# Cavia porcellus LNPK (zinc_ribbon_10 domain-containing protein)

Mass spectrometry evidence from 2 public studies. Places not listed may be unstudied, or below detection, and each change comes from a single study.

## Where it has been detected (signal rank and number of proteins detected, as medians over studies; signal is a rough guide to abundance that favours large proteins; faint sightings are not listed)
  retina | no. 1300 of 6600 (1 study)
  choroid | no. 3100 of 6700 (1 study)
  sclera | no. 3500 of 6100 (1 study)

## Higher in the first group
  aortic constriction plus isoproterenol heart failure vs sham control, in left ventricle free wall of guinea pig hearts: 1.4x (n=4)